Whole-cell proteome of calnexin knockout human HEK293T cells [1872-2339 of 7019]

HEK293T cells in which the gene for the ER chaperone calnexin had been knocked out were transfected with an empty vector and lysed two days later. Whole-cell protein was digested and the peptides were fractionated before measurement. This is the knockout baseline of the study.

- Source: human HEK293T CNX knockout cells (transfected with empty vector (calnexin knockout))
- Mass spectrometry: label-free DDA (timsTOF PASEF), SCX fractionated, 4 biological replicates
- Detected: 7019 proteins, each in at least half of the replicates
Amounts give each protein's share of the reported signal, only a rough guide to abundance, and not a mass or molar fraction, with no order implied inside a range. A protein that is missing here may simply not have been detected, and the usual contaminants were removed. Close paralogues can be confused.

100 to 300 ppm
- AAGAB
- ACYP1
- ADNP
- AKR7A2
- ALCAM
- ANXA1
- AP2M1
- ATXN2
- ATXN7L3B
- B4GAT1
- CARS1
- CLTB
- CNN2
- CTNNA2
- CTR9
- CWF19L1
- DDI2
- DDX23
- DNAJC2
- DR1
- ENY2
- FANCD2
- FANCI
- FKBP8
- GADD45GIP1
- GBF1
- GLMN
- GLTP
- GM2A
- HAUS8
- HCCS
- HNRNPLL
- ICE1
- INTS3
- IST1
- KLC2
- MAP1S
- MDN1
- MRPL20
- MRPL45
- MSH3
- MTDH
- NDRG1
- NDUFA13
- NGLY1
- NUP85
- POGLUT3
- POLE
- POLR3A
- POP1
- PPP2R5D
- PRKAB1
- RAP1B/RAP1BL
- RAP1GDS1
- RBM26
- RFC3
- RNF187
- RNF40
- RRP12
- SACM1L
- SCAMP1
- SCAMP4
- SEC63
- SEPTIN8
- SHOC2
- SMARCA4
- SMARCB1
- SNAPIN
- SNX6
- SPAG7
- STAG2
- STAM
- STAT1
- STK26
- SUPT5H
- TERF2IP
- TIMM23
- TLE4
- TPRKB
- TRMT1
- UBAP2
- UHRF1
- UNK
- VPS29
- VRK1
- XPNPEP1
- XPNPEP3
- ZC3HAV1L

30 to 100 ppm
- AAAS
- AARSD1
- AASS
- ABHD14B
- ABI1
- ACAD9
- ACTR10
- ACTR1B
- AHCYL1
- AK4
- AKAP11
- AKAP8L
- AKT1S1
- ALDH6A1
- ANAPC4
- ANLN
- AP2A1
- APPL1
- ARF6
- ARHGAP35
- ARPC5
- ASF1B
- ATAD1
- ATG3
- ATG7
- ATG9A
- ATP6V1C1
- ATP6V1F
- ATP6V1G1
- ATP6V1H
- ATPAF1
- BAX
- BAZ1A
- BAZ1B
- BRSK2
- C17orf75
- C2orf49
- CAPN1
- CAST
- CAT
- CCNB1
- CD2AP
- CD9
- CDC123
- CDK2
- CEBPZ
- CENPH
- CEP170
- CFAP298
- CHAF1B
- CHTOP
- CIP2A
- CLGN
- CLPTM1
- CLUH
- CMBL
- CNOT3
- CNOT8
- COASY
- COG3
- COPS7A
- COQ8A
- COTL1
- COX15
- COX5B
- CPSF3
- CRLF3
- CRTAP
- CRYZ
- CSRP2
- CSTF3
- CWC27
- CXADR
- CYB5B
- DBN1
- DCUN1D1
- DDX47
- DEPDC1
- DHX40
- DIABLO
- DIDO1
- DKC1
- DNAJA3
- DPH2
- DPH5
- DPY30
- DSG2
- DTD1
- DYNC1LI2
- DYNC2H1
- DYNLT1
- ECPAS
- EIF2B3
- EIF2B5
- EIF2D
- ELOVL1
- ELP2
- EMC1
- EMC2
- EPB41L3
- EPPK1
- EPS15
- ERCC4
- EXOC1
- EXOSC1
- F8A1
- FAF1
- FAM114A2
- FAM50A
- FDX2
- FECH
- FKBP2
- FNBP1
- FOXK1
- FOXRED2
- GAA
- GABPA
- GAR1
- GATAD2A
- GATAD2B
- GDPD1
- GEMIN2
- GEMIN7
- GGH
- GINS3
- GIPC1
- GLB1
- GLRX
- GLYR1
- GMDS
- GMPPA
- GMPR2
- GNE
- GNL3L
- GOLGB1
- GPN3
- GPT2
- GSTK1
- GTF2B
- GTF3C3
- H2AZ2/H2AZ1
- HACL1
- HEATR3
- HEBP1
- HGS
- HIBCH
- HIP1
- HK1
- HMOX1
- HNRNPUL2
- HOXC4
- HSPA13
- ITGB1
- IVD
- JMJD6
- KDM1A
- KDM8
- KIAA1143
- KIF14
- KIF16B
- KIF4A
- KIFBP
- LAMTOR2
- LARP4B
- LARP7
- LCMT1
- LIMA1
- LIMS1
- LRPAP1
- LRRFIP1
- LRRFIP2
- LRWD1
- LSM14B
- LSM6
- LZTFL1
- MACROD1
- MAGT1
- MAP2K1
- MAPK14
- MED18
- METTL13
- METTL3
- MGST3
- MIA3
- MID1
- MKI67
- MMS19
- MORF4L2
- MRPL15
- MRPL41
- MRPL46
- MRPL50
- MRPS11
- MRPS18A
- MRPS26
- MRPS31
- MVD
- MYH14
- MYO5A
- NAT10
- NAV1
- NDC1
- NDUFS5
- NELFA
- NFYA
- NHP2
- NIF3L1
- NIPSNAP2
- NIT2
- NKRF
- NLN
- NOC2L
- NOP2
- NRDC
- NSMCE4A
- NT5C
- NT5C2
- NT5DC2
- NUMA1
- NUP210
- NUP54
- OCIAD1
- OGDH
- ORC3
- P3H1
- P4HA1
- P4HA2
- PAN3
- PAPOLA
- PAXIP1
- PCID2
- PCNT
- PDCD2L
- PDXDC1
- PELO
- PEX13
- PGAM5
- PHAX
- PIAS1
- PKN2
- POC5
- POLD1
- POLDIP2
- POLE2
- POLR2A
- POLR2E
- POLR2J
- POLR3C
- POLRMT
- POP7
- POTEJ
- PPIE
- PPIL3
- PPM1B
- PPP6R3
- PRC1
- PREB
- PRIM2
- PRKACA
- PRKRA
- PRP4K
- PRPS2
- PRRC2A
- PSIP1
- PSME3IP1
- PSME4
- PSMG4
- PTBP2
- PTPN23
- PTRHD1
- PUS1
- PUS7
- PWP1
- PYCR3
- QDPR
- QTRT2
- RAB11B
- RAB9A
- RBM17
- RCOR1
- RELCH
- REPS1
- RER1
- RFC5
- RNASEH2A
- RNF114
- RNMT
- RPGR
- RRBP1
- SAAL1
- SAP30BP
- SART3
- SBNO1
- SCAF11
- SCFD1
- SCP2
- SCYL1
- SDF2L1
- SDF4
- SEC16A
- SEC24A
- SEL1L
- SIN3A
- SLC25A1
- SLC25A4
- SLK
- SMU1
- SNAP23
- SNAP29
- SPART
- SPCS2
- SPDL1
- SRA1
- SREK1
- SRPRA
- SRSF4
- STAM2
- STAMBP
- STK39
- STRN
- STRN3
- STT3A
- STT3B
- SUCLG2
- SUGP1
- SUGP2
- TAB1
- TARS2
- TATDN1
- TBC1D4
- TCF7L2
- TERF2
- TFCP2
- TKFC
- TM9SF2
- TM9SF4
- TOMM7
- TP53RK
- TRIOBP
- TSPYL1
- TXNRD2
- UBE2G1
- UBE2G2
- UBE2Z
- UBE3C
- UBR4
- UBXN4
- UGP2
- UIMC1
- UPF3B
- USP11
- USP13
- VAMP2
- VPS13D
- VPS28
- VPS4A
- VPS53
- WAPL
- WASF2
- WBP11
- WDHD1
- WDR26
- WDR3
- WDR44
- WIZ
- WNK2
- WRAP53
- WRNIP1
- XPO7
- YRDC
- YTHDF3
- ZBTB10
- ZC3H4
- ZNF207
- ZNF326
- ZNF503
- ZNF622
- ZNF638
- ZPR1
- ZRANB2